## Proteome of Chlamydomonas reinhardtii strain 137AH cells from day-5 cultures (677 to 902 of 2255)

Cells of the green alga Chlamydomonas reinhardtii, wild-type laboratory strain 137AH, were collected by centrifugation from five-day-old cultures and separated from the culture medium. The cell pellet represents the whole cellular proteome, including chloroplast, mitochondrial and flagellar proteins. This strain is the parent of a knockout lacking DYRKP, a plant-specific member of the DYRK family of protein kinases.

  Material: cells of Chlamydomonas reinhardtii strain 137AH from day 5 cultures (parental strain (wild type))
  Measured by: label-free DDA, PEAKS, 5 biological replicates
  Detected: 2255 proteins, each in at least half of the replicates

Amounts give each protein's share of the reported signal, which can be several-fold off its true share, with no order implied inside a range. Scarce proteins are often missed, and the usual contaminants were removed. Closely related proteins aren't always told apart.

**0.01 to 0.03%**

| symbol | description |
| --- | --- |
| CHLRE_01g004950v5 | DJ-1/PfpI domain-containing protein |
| CHLRE_01g015000v5 | acetylglutamate kinase |
| CHLRE_01g016300v5 | EF-hand domain-containing protein |
| CHLRE_01g027550v5 | Cytochrome P450 |
| CHLRE_01g029750v5 | adenylate kinase |
| CHLRE_01g030200v5 | PPM-type phosphatase domain-containing protein |
| CHLRE_01g044600v5 | SMP-LTD domain-containing protein |
| CHLRE_01g045550v5 | Sugar phosphate transporter domain-containing protein |
| CHLRE_01g046652v5 | tRNA-binding domain-containing protein |
| CHLRE_01g049000v5 | 4a-hydroxytetrahydrobiopterin dehydratase |
| CHLRE_01g050550v5 | Iron-binding zinc finger CDGSH type domain-containing protein |
| CHLRE_01g050850v5 | Serine/threonine-protein phosphatase |
| CHLRE_01g055420v5 | Serine/threonine-protein phosphatase 2A 55 kDa regulatory subunit B |
| CHLRE_01g062172v5 | Histone H2B |
| CHLRE_02g073650v5 | Pre-mRNA-processing factor 19 |
| CHLRE_02g078507v5 | Uncharacterized protein |
| CHLRE_02g079800v5 | Uncharacterized protein |
| CHLRE_02g085900v5 | Inositol-1-monophosphatase |
| CHLRE_02g087950v5 | methionine--tRNA ligase |
| CHLRE_02g098250v5 | DUF2470 domain-containing protein |
| CHLRE_02g100200v5 | Mitochondrial NADH:ubiquinone oxidoreductase 19 kDa subunit |
| CHLRE_02g110350v5 | C2 domain-containing protein |
| CHLRE_02g118500v5 | Coatomer subunit beta' |
| CHLRE_02g118850v5 | Uncharacterized protein |
| CHLRE_02g119550v5 | Uncharacterized protein |
| CHLRE_02g142206v5 | Uncharacterized protein |
| CHLRE_02g142687v5 | ADP-ribosylation factor |
| CHLRE_03g145507v5 | Uncharacterized protein |
| CHLRE_03g145727v5 | tyrosine--tRNA ligase |
| CHLRE_03g150300v5 | EF-hand domain-containing protein |
| CHLRE_03g157700v5 | Uncharacterized protein |
| CHLRE_03g161400v5 | Tryptophan synthase |
| CHLRE_03g171950v5 | phosphoenolpyruvate carboxylase |
| CHLRE_03g172850v5 | Cysteine synthase |
| CHLRE_03g175200v5 | Bacterial surface antigen (D15) domain-containing protein |
| CHLRE_03g176100v5 | Uncharacterized protein |
| CHLRE_03g176250v5 | V-type proton ATPase subunit |
| CHLRE_03g177200v5 | RRM domain-containing protein |
| CHLRE_03g178250v5 | NADH:ubiquinone oxidoreductase 13 kD-like subunit |
| CHLRE_03g178450v5 | Protein groES |
| CHLRE_03g181500v5 | 4-alpha-glucanotransferase |
| CHLRE_03g182050v5 | Long-chain-fatty-acid--CoA ligase |
| CHLRE_03g189950v5 | STI1 domain-containing protein |
| CHLRE_03g193950v5 | Ferredoxin-thioredoxin reductase catalytic chain, chloroplastic |
| CHLRE_03g194350v5 | Proton pump-interactor 1 |
| CHLRE_03g195388v5 | Uncharacterized protein |
| CHLRE_03g195650v5 | Small ribosomal subunit protein uS10 domain-containing protein |
| CHLRE_03g198950v5 | PsbP C-terminal domain-containing protein |
| CHLRE_03g199759v5 | Uncharacterized protein |
| CHLRE_03g202113v5 | Phosphoribosylaminoimidazole-succinocarboxamide synthase, chloroplastic |
| CHLRE_03g204350v5 | ATP-dependent Clp protease proteolytic subunit |
| CHLRE_04g213250v5 | Uncharacterized protein |
| CHLRE_04g215850v5 | Importin subunit alpha |
| CHLRE_04g216950v5 | beta-ketoacyl-[acyl-carrier-protein] synthase III |
| CHLRE_04g220200v5 | RCK N-terminal domain-containing protein |
| CHLRE_04g229948v5 | tRNA-dihydrouridine(47) synthase [NAD(P)(+)] |
| CHLRE_05g232150v5 | Glutamate dehydrogenase |
| CHLRE_05g233305v5 | Uncharacterized protein |
| CHLRE_05g234639v5 | T-complex protein 1 subunit delta |
| CHLRE_05g237700v5 | Nucleolar protein 10 |
| CHLRE_05g240800v5 | Uncharacterized protein |
| CHLRE_05g245950v5 | Dynamin-related GTPase |
| CHLRE_06g250250v5 | V-type proton ATPase subunit C |
| CHLRE_06g252450v5 | Uncharacterized protein |
| CHLRE_06g255100v5 | Uncharacterized protein |
| CHLRE_06g259100v5 | Uncharacterized protein |
| CHLRE_06g262900v5 | Phosphofructokinase domain-containing protein |
| CHLRE_06g278087v5 | DUF7605 domain-containing protein |
| CHLRE_06g278170v5 | FAS1 domain-containing protein |
| CHLRE_06g278236v5 | Methyltransferase type 11 domain-containing protein |
| CHLRE_06g278750v5 | Uncharacterized protein |
| CHLRE_06g283950v5 | Chlorophyll a-b binding protein, chloroplastic |
| CHLRE_06g284600v5 | Uncharacterized protein |
| CHLRE_06g292550v5 | Serine/threonine-protein phosphatase |
| CHLRE_06g310750v5 | Coatomer subunit gamma |
| CHLRE_07g316000v5 | Uncharacterized protein |
| CHLRE_07g321400v5 | Uncharacterized protein |
| CHLRE_07g327350v5 | Calcium/calmodulin-dependent protein kinase II association-domain domain-containing protein |
| CHLRE_07g327400v5 | NADH:ubiquinone oxidoreductase 30kDa subunit domain-containing protein |
| CHLRE_07g331500v5 | ATP-dependent Clp protease proteolytic subunit |
| CHLRE_07g332300v5 | Uncharacterized protein |
| CHLRE_07g333900v5 | Putative NADH:ubiquinone oxidoreductase 12.5 kDa subunit |
| CHLRE_07g342250v5 | Prefoldin subunit 2 |
| CHLRE_07g350500v5 | valine--tRNA ligase |
| CHLRE_07g352850v5 | Uncharacterized protein |
| CHLRE_07g356400v5 | GMP phosphodiesterase delta subunit domain-containing protein |
| CHLRE_07g357350v5 | Nitrogen regulatory protein PII |
| CHLRE_08g362900v5 | PsbP C-terminal domain-containing protein |
| CHLRE_08g365632v5 | PPM-type phosphatase domain-containing protein |
| CHLRE_08g373100v5 | Cytochrome P450 |
| CHLRE_08g379200v5 | Uncharacterized protein |
| CHLRE_08g385500v5 | Alpha-amylase |
| CHLRE_09g386735v5 | Acetyltransferase component of pyruvate dehydrogenase complex |
| CHLRE_09g390763v5 | Uncharacterized protein |
| CHLRE_09g391726v5 | Uncharacterized protein |
| CHLRE_09g392692v5 | Uncharacterized protein |
| CHLRE_09g396400v5 | Bi-ubiquitin |
| CHLRE_09g396650v5 | Phosphate acetyltransferase |
| CHLRE_09g400050v5 | Uncharacterized protein |
| CHLRE_09g402500v5 | V-type proton ATPase subunit a |
| CHLRE_09g406200v5 | proline--tRNA ligase |
| CHLRE_09g409100v5 | Uroporphyrinogen-III synthase |
| CHLRE_09g411200v5 | Uncharacterized protein |
| CHLRE_09g415800v5 | MI domain-containing protein |
| CHLRE_10g418100v5 | Proteasome subunit alpha type |
| CHLRE_10g422600v5 | NADH dehydrogenase [ubiquinone] flavoprotein 1, mitochondrial |
| CHLRE_10g423250v5 | Malate dehydrogenase |
| CHLRE_10g423300v5 | Peptidase S9 prolyl oligopeptidase catalytic domain-containing protein |
| CHLRE_10g433000v5 | glycine--tRNA ligase |
| CHLRE_10g433950v5 | Cyanobacterial aminoacyl-tRNA synthetase CAAD domain-containing protein |
| CHLRE_10g435300v5 | Probable M18 family aminopeptidase 2 |
| CHLRE_10g436350v5 | shikimate kinase |
| CHLRE_10g439100v5 | T-complex protein 1 subunit alpha |
| CHLRE_10g457700v5 | Protein kinase domain-containing protein |
| CHLRE_10g462250v5 | RRM domain-containing protein |
| CHLRE_11g467350v5 | Acyl-coenzyme A oxidase |
| CHLRE_11g467707v5 | ATP synthase F1 complex delta/epsilon subunit N-terminal domain-containing protein |
| CHLRE_11g467767v5 | NADH dehydrogenase [ubiquinone] 1 alpha subcomplex subunit 12 |
| CHLRE_11g468950v5 | Complex III subunit 9 |
| CHLRE_11g476550v5 | Enoyl reductase (ER) domain-containing protein |
| CHLRE_11g481500v5 | Uncharacterized protein |
| CHLRE_12g483650v5 | Protein kinase domain-containing protein |
| CHLRE_12g484200v5 | Uncharacterized protein |
| CHLRE_12g484700v5 | Uncharacterized protein |
| CHLRE_12g486100v5 | ATP-dependent Clp protease proteolytic subunit |
| CHLRE_12g489750v5 | Cilia- and flagella-associated protein 52 |
| CHLRE_12g490000v5 | S1 motif domain-containing protein |
| CHLRE_12g492300v5 | NADH:ubiquinone oxidoreductase subunit 10 |
| CHLRE_12g495650v5 | Guanine nucleotide-binding protein subunit beta-like protein |
| CHLRE_12g498100v5 | Eukaryotic translation initiation factor 3 subunit E |
| CHLRE_12g500500v5 | Methyltransferase |
| CHLRE_12g508000v5 | Protein TIC 40, chloroplastic |
| CHLRE_12g508500v5 | Peptidase M20 dimerisation domain-containing protein |
| CHLRE_12g508900v5 | Mitogen-activated protein kinase |
| CHLRE_12g510800v5 | Mg-protoporphyrin IX chelatase |
| CHLRE_12g511850v5 | Protein kinase domain-containing protein |
| CHLRE_12g513750v5 | Glutaredoxin domain-containing protein |
| CHLRE_12g516450v5 | Uncharacterized protein |
| CHLRE_12g517100v5 | Chalcone-flavonone isomerase family protein |
| CHLRE_12g522450v5 | Uncharacterized protein |
| CHLRE_12g528700v5 | Uncharacterized protein |
| CHLRE_12g532100v5 | Uncharacterized protein |
| CHLRE_12g534250v5 | Plastid lipid-associated protein/fibrillin conserved domain-containing protein |
| CHLRE_12g542850v5 | Acireductone dioxygenase |
| CHLRE_12g544450v5 | Flagellar associated protein |
| CHLRE_12g549350v5 | Uncharacterized protein |
| CHLRE_12g549750v5 | non-specific serine/threonine protein kinase |
| CHLRE_12g551900v5 | Uncharacterized protein |
| CHLRE_12g555150v5 | Putative NADH:ubiquinone oxidoreductase 17.8 kDa subunit |
| CHLRE_12g555250v5 | NADH:ubiquinone oxidoreductase B14 subunit |
| CHLRE_12g558100v5 | Protein arginine N-methyltransferase domain-containing protein |
| CHLRE_12g558450v5 | spermidine synthase |
| CHLRE_12g560300v5 | RRM domain-containing protein |
| CHLRE_12g560900v5 | Amine oxidase domain-containing protein |
| CHLRE_13g562150v5 | Obg-like ATPase 1 |
| CHLRE_13g567800v5 | Serine/threonine protein phosphatase 2A regulatory subunit |
| CHLRE_13g567850v5 | H/ACA ribonucleoprotein complex subunit |
| CHLRE_13g572900v5 | oligopeptidase A |
| CHLRE_13g578451v5 | leucine--tRNA ligase |
| CHLRE_13g578750v5 | dihydropyrimidine dehydrogenase (NADP(+)) |
| CHLRE_13g602450v5 | Uncharacterized protein |
| CHLRE_13g603225v5 | AAA+ ATPase domain-containing protein |
| CHLRE_13g603500v5 | Uncharacterized protein |
| CHLRE_14g615000v5 | Peptide-methionine (R)-S-oxide reductase |
| CHLRE_14g615950v5 | Elongation factor EF-3 |
| CHLRE_14g616700v5 | Uncharacterized protein |
| CHLRE_14g617826v5 | Mitochondrial NADH:ubiquinone oxidoreductase 23 kDa subunit |
| CHLRE_14g619100v5 | ATP-dependent Clp protease proteolytic subunit |
| CHLRE_14g619166v5 | non-specific serine/threonine protein kinase |
| CHLRE_14g619550v5 | Proteasome subunit alpha type-3 |
| CHLRE_14g626900v5 | Phosphomannomutase |
| CHLRE_14g627850v5 | 4-hydroxy-tetrahydrodipicolinate reductase |
| CHLRE_14g630859v5 | 3-hydroxyisobutyrate dehydrogenase |
| CHLRE_14g631900v5 | EndoU domain-containing protein |
| CHLRE_14g632775v5 | PCI domain-containing protein |
| CHLRE_14g633550v5 | SCP2 domain-containing protein |
| CHLRE_14g633750v5 | TOG domain-containing protein |
| CHLRE_15g635600v5 | NAC-A/B domain-containing protein |
| CHLRE_15g638400v5 | UspA domain-containing protein |
| CHLRE_15g641200v5 | Mitochondrial substrate carrier protein |
| CHLRE_15g643600v5 | Iron-sulfur cluster assembly protein |
| CHLRE_16g657350v5 | Uncharacterized protein |
| CHLRE_16g662702v5 | RRM domain-containing protein |
| CHLRE_16g664600v5 | NADH dehydrogenase [ubiquinone] 1 alpha subcomplex subunit 13 |
| CHLRE_16g665250v5 | Thylakoid membrane protein |
| CHLRE_16g669650v5 | Uncharacterized protein |
| CHLRE_16g672300v5 | HMG box domain-containing protein |
| CHLRE_16g672385v5 | histidinol-phosphate transaminase |
| CHLRE_16g673001v5 | Lipid desaturase domain-containing protein |
| CHLRE_16g674964v5 | Pirin-like protein |
| CHLRE_16g676314v5 | Eukaryotic translation initiation factor 3 subunit H |
| CHLRE_16g677026v5 | Pyruvate dehydrogenase E1 component subunit beta |
| CHLRE_16g677500v5 | Adenylyl-sulfate kinase |
| CHLRE_16g681850v5 | Uridine kinase |
| CHLRE_16g682300v5 | 40S ribosomal protein S26 |
| CHLRE_16g687294v5 | Ferredoxin thioredoxin reductase alpha chain domain-containing protein |
| CHLRE_16g688550v5 | Uncharacterized protein |
| CHLRE_16g689050v5 | Acyl-coenzyme A oxidase |
| CHLRE_16g692901v5 | CobW C-terminal domain-containing protein |
| CHLRE_17g697450v5 | Eukaryotic translation initiation factor 3 subunit L |
| CHLRE_17g705400v5 | Proteasome subunit alpha type |
| CHLRE_17g706600v5 | Uncharacterized protein |
| CHLRE_17g708800v5 | Glutathione synthetase |
| CHLRE_17g712100v5 | monodehydroascorbate reductase (NADH) |
| CHLRE_17g712300v5 | Uncharacterized protein |
| CHLRE_17g721300v5 | Uncharacterized protein |
| CHLRE_17g721500v5 | Starch synthase, chloroplastic/amyloplastic |
| CHLRE_17g728800v5 | Isopropylmalate dehydrogenase-like domain-containing protein |
| CHLRE_17g741200v5 | Microtubule-associated protein EB1 |
| CHLRE_17g742200v5 | Regulator of chromosome condensation |
| CHLRE_17g742300v5 | glutathione transferase |
| CHLRE_17g742450v5 | glutathione transferase |
| CHLRE_43g760497v5 | Clp R domain-containing protein |
| Cre01.g018800.t1.2 |  |
| Cre02.g076900.t1.1 |  |
| Cre06.g272900.t1.2 |  |
| Cre06.g278163.t1.1 |  |
| Cre07.g330200.t1.2 |  |
| Cre08.g364650.t1.1 |  |
| Cre09.g387171.t2.1 |  |
| Cre09.g394750.t1.2 |  |
| Cre10.g430150.t1.2 |  |
| Cre12.g507650.t2.1 |  |
| Cre13.g585150.t1.2 |  |
| Ppc1 | Phosphoenolpyruvate carboxylase 1 |
| Q39618 | SF-assemblin |